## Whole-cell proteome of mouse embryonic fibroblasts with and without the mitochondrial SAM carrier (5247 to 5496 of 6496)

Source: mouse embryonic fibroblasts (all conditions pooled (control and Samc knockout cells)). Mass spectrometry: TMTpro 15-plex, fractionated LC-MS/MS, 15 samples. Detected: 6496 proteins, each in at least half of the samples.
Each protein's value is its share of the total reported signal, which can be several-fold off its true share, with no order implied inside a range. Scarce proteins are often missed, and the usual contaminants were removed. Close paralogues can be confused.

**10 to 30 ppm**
gene_name	protein
Aars2	Alanine--tRNA ligase, mitochondrial
Acad11	Acyl-CoA dehydrogenase family member 11
Acot8	Acyl-coenzyme A thioesterase 8
Adam15	Disintegrin and metalloproteinase domain-containing protein 15
Adissp	Adipose-secreted signaling protein
Agfg2	Arf-GAP domain and FG repeat-containing protein 2
Agpat1	1-acyl-sn-glycerol-3-phosphate acyltransferase alpha
Akirin2	Akirin-2
Aldh5a1	Succinate-semialdehyde dehydrogenase, mitochondrial
Amd1/Amd2	S-adenosylmethionine decarboxylase proenzyme 1
Ampd3	AMP deaminase 3
Anapc13	Anaphase-promoting complex subunit 13
Ank3	Ankyrin-3
Ankrd11	Ankyrin repeat domain-containing protein 11
Ankrd28	Serine/threonine-protein phosphatase 6 regulatory ankyrin repeat subunit A
Anpep	Aminopeptidase N
Aplp2	Amyloid beta precursor like protein 2
Ark2n	Protein ARK2N
Atg12	Ubiquitin-like protein ATG12
Atpsckmt	ATP synthase subunit C lysine N-methyltransferase
Atxn1	Ataxin-1
B3galnt1	UDP-GalNAc:beta-1,3-N-acetylgalactosaminyltransferase 1
Baz2a	Bromodomain adjacent to zinc finger domain protein 2A
Bend3	BEN domain-containing protein 3
Birc2	Baculoviral IAP repeat-containing protein 2
Bloc1s2	Biogenesis of lysosome-related organelles complex 1 subunit 2
Bmpr2	Bone morphogenetic protein receptor type-2
Bpgm	Bisphosphoglycerate mutase
Brd7	Bromodomain-containing protein 7
Ccnd1	G1/S-specific cyclin-D1
Cd276	CD276 antigen
Cd80	T-lymphocyte activation antigen CD80
Cdan1	Codanin-1
Cdc42ep2	Cdc42 effector protein 2
Cdc42se2	CDC42 small effector protein 2
Cdc45	Cell division control protein 45 homolog
Cdca3	Cell division cycle-associated protein 3
Cdk18	Cyclin-dependent kinase 18
Cebpg	CCAAT/enhancer-binding protein gamma
Cep250	Centrosome-associated protein CEP250
Cep290	Centrosomal protein of 290 kDa
Cers6	Ceramide synthase 6
Cfap418	Cilia- and flagella-associated protein 418
Chac2	Putative glutathione-specific gamma-glutamylcyclotransferase 2
Chst7	Carbohydrate sulfotransferase 7
Cisd3	CDGSH iron-sulfur domain-containing protein 3, mitochondrial
Cldnd1	Claudin domain-containing protein 1
Clp1	Polyribonucleotide 5'-hydroxyl-kinase Clp1
Cmss1	Protein CMSS1
Cntrob	Centrobin
Col4a3	Collagen alpha-3(IV) chain
Coq6	Ubiquinone biosynthesis monooxygenase COQ6, mitochondrial
Cpap	Centrosomal P4.1-associated protein
Cpsf4	Cleavage and polyadenylation specificity factor subunit 4
Cracd	Capping protein-inhibiting regulator of actin dynamics
Ctdsp1	Carboxy-terminal domain RNA polymerase II polypeptide A small phosphatase 1
Dalrd3	DALR anticodon-binding domain-containing protein 3
Dcxr	L-xylulose reductase
Dhrs9	Dehydrogenase/reductase SDR family member 9
Dhx35	DEAH (Asp-Glu-Ala-His) box polypeptide 35
Dhx57	Putative ATP-dependent RNA helicase DHX57
Dnaaf2	Protein kintoun
Dnajb2	DnaJ homolog subfamily B member 2
Dnajc16	DnaJ homolog subfamily C member 16
Dpy19l4	Probable C-mannosyltransferase DPY19L4
Drosha	Ribonuclease 3
Ears2	Nondiscriminating glutamyl-tRNA synthetase EARS2, mitochondrial
Ebag9	Receptor-binding cancer antigen expressed on SiSo cells
Eno2	Gamma-enolase
Enpp1	Ectonucleotide pyrophosphatase/phosphodiesterase family member 1
Epdr1	Mammalian ependymin-related protein 1
Ercc4	DNA repair endonuclease XPF
Espl1	Separin
Eya4	Protein phosphatase EYA4
Fam171a2	Protein FAM171A2
Fam83d	Protein FAM83D
Fanca	Fanconi anemia group A protein homolog
Fars2	Phenylalanine--tRNA ligase, mitochondrial
Fgd3	FYVE, RhoGEF and PH domain-containing protein 3
Fth1	Ferritin heavy chain
G6pc3	Glucose-6-phosphatase 3
Gabpb1	GA-binding protein subunit beta-1
Galm	Galactose mutarotase
Galnt4	Polypeptide N-acetylgalactosaminyltransferase 4
Gatb	Glutamyl-tRNA(Gln) amidotransferase subunit B, mitochondrial
Gatd1	Glutamine amidotransferase-like class 1 domain-containing protein 1
Gen1	Flap endonuclease GEN homolog 1
Ggact	Gamma-glutamylaminecyclotransferase
Gla	Alpha-galactosidase A
Gna12	Guanine nucleotide-binding protein subunit alpha-12
Gorasp1	Golgi reassembly-stacking protein 1
Gpr108	Protein GPR108
Gucy1b2	Guanylate cyclase 1, soluble, beta 2
H2bc26/H2bu2/H2bc21	Histone H2B type 3-B
Hacd2	Very-long-chain (3R)-3-hydroxyacyl-CoA dehydratase 2
Hoxd13	Homeobox protein Hox-D13
Hsdl1	Inactive hydroxysteroid dehydrogenase-like protein 1
Ibtk	Inhibitor of Bruton tyrosine kinase
Ifngr1	Interferon gamma receptor 1
Igtp	Immunity-related GTPase family M protein 3
Iqcb1	IQ calmodulin-binding motif-containing protein 1
Isca1	Iron-sulfur cluster assembly 1 homolog, mitochondrial
Itpkb	Kinase
Kat14	Cysteine-rich protein 2-binding protein
Kctd17	MCG13350, isoform CRA_b
Kdm5a	Lysine-specific demethylase 5A
Kif18b	Kinesin-like protein KIF18B
Ldb1	LIM domain-binding protein 1
Ldlrap1	Low density lipoprotein receptor adapter protein 1
Lig4	DNA ligase 4
Lpcat3	Lysophospholipid acyltransferase 5
Lrch4	Leucine-rich repeat and calponin homology domain-containing protein 4
Lsm11	U7 snRNA-associated Sm-like protein LSm11
Lyplal1	Lysophospholipase-like protein 1
Lysmd2	LysM and putative peptidoglycan-binding domain-containing protein 2
Maco1	Macoilin
Magi1	Membrane-associated guanylate kinase, WW and PDZ domain-containing protein 1
Map4k2	Mitogen-activated protein kinase kinase kinase kinase 2
Mapkap1	Target of rapamycin complex 2 subunit MAPKAP1
Mars2	Methionine--tRNA ligase, mitochondrial
Mcph1	Microcephalin
Mcrs1	Microspherule protein 1
Med13l	Mediator of RNA polymerase II transcription subunit 13-like
Med15	Mediator of RNA polymerase II transcription subunit 15
Men1	Menin
Met	Hepatocyte growth factor receptor
Mettl1	tRNA (guanine-N(7)-)-methyltransferase
Mid1	E3 ubiquitin-protein ligase Midline-1
Mknk1	MAP kinase-interacting serine/threonine-protein kinase 1
Mmab	Corrinoid adenosyltransferase MMAB
Mob2	MOB kinase activator 2
Mrfap1	MORF4 family-associated protein 1
Mrpl55	Large ribosomal subunit protein mL55
Msh3	DNA mismatch repair protein Msh3
Msmo1	Methylsterol monooxygenase 1
Mt1	Metallothionein-1
Mtmr10	Myotubularin-related protein 10
Mtnd4	NADH-ubiquinone oxidoreductase chain 4
N4bp1	NEDD4-binding protein 1
Ndrg2	Protein NDRG2
Ndufb6	NADH dehydrogenase [ubiquinone] 1 beta subcomplex subunit 6
Ndufv3	NADH dehydrogenase [ubiquinone] flavoprotein 3, mitochondrial
Neo1	Neogenin
Nkap/Nkapl	NF-kappa-B-activating protein
Nme4	Nucleoside diphosphate kinase, mitochondrial
Nsl1	Kinetochore-associated protein NSL1 homolog
Ntpcr	Cancer-related nucleoside-triphosphatase homolog
Opa3	Optic atrophy 3 protein homolog
Pak3	Serine/threonine-protein kinase PAK 3
Pcdhgc3	Protocadherin gamma C3
Pcgf6	Polycomb group RING finger protein 6
Pcif1	mRNA (2'-O-methyladenosine-N(6)-)-methyltransferase
Pcp4l1	Purkinje cell protein 4-like protein 1
Pcyox1l	Prenylcysteine oxidase 1-like
Pdpr	Pyruvate dehydrogenase phosphatase regulatory subunit, mitochondrial
Pecr	Peroxisomal trans-2-enoyl-CoA reductase
Phka1	Phosphorylase b kinase regulatory subunit alpha, skeletal muscle isoform
Phkg2	Phosphorylase b kinase gamma catalytic chain, liver/testis isoform
Phykpl	5-phosphohydroxy-L-lysine phospho-lyase
Pias1	E3 SUMO-protein ligase PIAS1
Pip4k2a	Phosphatidylinositol 5-phosphate 4-kinase type-2 alpha
Pip5k1c	Phosphatidylinositol 4-phosphate 5-kinase type-1 gamma
Plcg2	1-phosphatidylinositol 4,5-bisphosphate phosphodiesterase gamma-2
Pld2	Phospholipase D2
Plekhg2	Pleckstrin homology domain-containing family G member 2
Plscr1	Phospholipid scramblase 1
Polr1h	DNA-directed RNA polymerase I subunit RPA12
Pomgnt1	Protein O-linked-mannose beta-1,2-N-acetylglucosaminyltransferase 1
Pomk	Protein O-mannose kinase
Pomp	Proteasome maturation protein
Pop4	Ribonuclease P protein subunit p29
Ppp1cc	Serine/threonine-protein phosphatase PP1-gamma catalytic subunit
Ppp1r37	Protein phosphatase 1 regulatory subunit 37
Psen1	Presenilin-1
Psrc1	Proline/serine-rich coiled-coil protein 1
Ptpmt1	Phosphatidylglycerophosphatase and protein-tyrosine phosphatase 1
Q8K039	Uncharacterized protein KIAA1143 homolog
Qser1	Glutamine and serine-rich protein 1
Rab33b	Ras-related protein Rab-33B
Rc3h2	Roquin-2
Rdh14	Retinol dehydrogenase 14
Rflnb	Refilin-B
Rgs10	Regulator of G-protein signaling 10
Rmdn2	Regulator of microtubule dynamics protein 2
Rnf31	E3 ubiquitin-protein ligase RNF31
Rpp38	Ribonuclease P protein subunit p38
Rps6kb2	Ribosomal protein S6 kinase beta-2
Rrn3	RNA polymerase I-specific transcription initiation factor RRN3
Rtl8b	CAAX box 1 homolog A (Human)
Rwdd2b	RWD domain-containing protein 2B
S100a13	Protein S100-A13
Sardh	Sarcosine dehydrogenase, mitochondrial
Sco1	Protein SCO1 homolog, mitochondrial
Scyl3	Protein-associating with the carboxyl-terminal domain of ezrin
Sdc1	Syndecan-1
Secisbp2	Selenocysteine insertion sequence-binding protein 2
Sepsecs	O-phosphoseryl-tRNA(Sec) selenium transferase
Septin6	Septin-6
Sesn2	Sestrin-2
Setx	Probable helicase senataxin
Sgcb	Beta-sarcoglycan
Slc30a1	Proton-coupled zinc antiporter SLC30A1
Slco2a1	Solute carrier organic anion transporter family member 2A1
Smad5	Mothers against decapentaplegic homolog 5
Snrpe	Small nuclear ribonucleoprotein E
Snupn	Snurportin-1
Spice1	Spindle and centriole-associated protein 1
Syde1	Rho GTPase-activating protein SYDE1
Syngr3	Synaptogyrin-3
Taf4	TATA-box-binding protein-associated factor 4
Taf5	Transcription initiation factor TFIID subunit 5
Tapbpl	Tapasin-related protein
Tbp/Tbpl2	TATA-box-binding protein
Tcaf1	TRPM8 channel-associated factor 1
Tcf4	Transcription factor 4
Terf1	Telomeric repeat-binding factor 1
Tfap4	Activator protein 4
Tle3	Transducin-like enhancer protein 3
Tm9sf1	Transmembrane 9 superfamily member 1
Tmed3	Transmembrane emp24 domain-containing protein 3
Tmem106b	Transmembrane protein 106B
Tmlhe	Trimethyllysine dioxygenase, mitochondrial
Tmtc4	Protein O-mannosyl-transferase TMTC4
Trappc1	Trafficking protein particle complex subunit 1
Trim27	Zinc finger protein RFP
Trmt13	tRNA:m(4)X modification enzyme TRM13 homolog
Tsc22d3	TSC22 domain family protein 3
Tspan6	Tetraspanin-6
Tspo	Translocator protein
Tspyl1	Testis-specific Y-encoded-like protein 1
Ttc9	Tetratricopeptide repeat protein 9A
Twnk	Twinkle mtDNA helicase
Txndc15	Thioredoxin domain-containing protein 15
Ube2j2	Ubiquitin-conjugating enzyme E2 J2
Ube2l6/Uvrag	Ubiquitin/ISG15-conjugating enzyme E2 L6
Ube3d	E3 ubiquitin-protein ligase E3D
Uhrf1bp1	UHRF1 (ICBP90)-binding protein 1
Urgcp	Up-regulator of cell proliferation
Uxs1	UDP-glucuronic acid decarboxylase 1
Vasn	Vasorin
Vgll4	Transcription cofactor vestigial-like protein 4
Wdr35	WD repeat-containing protein 35
Wdr54	WD repeat-containing protein 54
Wdr7	WD repeat-containing protein 7
Yif1b	Protein YIF1B
Zbtb7a	Zinc finger and BTB domain-containing protein 7A
Zc3h8	Zinc finger CCCH domain-containing protein 8
Zmym3	Zinc finger MYM-type protein 3
Znf428	Zinc finger protein 428
Zzz3	ZZ-type zinc finger-containing protein 3